Title: Oryza sativa OsJ_31399, Translation initiation factor eIF2B subunit beta [A0A8J8XLD6]

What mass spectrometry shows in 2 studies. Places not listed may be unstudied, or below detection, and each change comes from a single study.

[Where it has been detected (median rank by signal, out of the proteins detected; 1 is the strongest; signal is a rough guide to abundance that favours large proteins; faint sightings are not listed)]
- seed  #1800 of 6000 (1 study)
- leaf  #3500 of 7700 (2 studies, 3100 to 3900)

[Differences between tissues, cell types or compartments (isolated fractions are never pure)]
- Oryza sativa | seed vs leaf | 2-fold higher (n=3)